AP3B2 – AP-3 complex subunit beta, Gallus gallus

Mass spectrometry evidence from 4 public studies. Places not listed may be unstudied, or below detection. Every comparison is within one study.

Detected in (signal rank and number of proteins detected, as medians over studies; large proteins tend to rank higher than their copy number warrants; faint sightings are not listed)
  brain	rank 1300 of 6300 (1 study)
  midbrain	rank 2900 of 5800 (1 study)

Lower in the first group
  chondrogenic micromass cultures from chicken embryonic limb bud chondroprogenitor cells; day 15 vs day 1 of chondrogenic culture: 1.9× (n=3)

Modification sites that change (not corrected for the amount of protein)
  S272 phosphorylation (A0A1D5PWA7): chicken embryos (blastoderm); 4 h incubation at 37.8 °C vs diapause: 1.5× higher (n=3)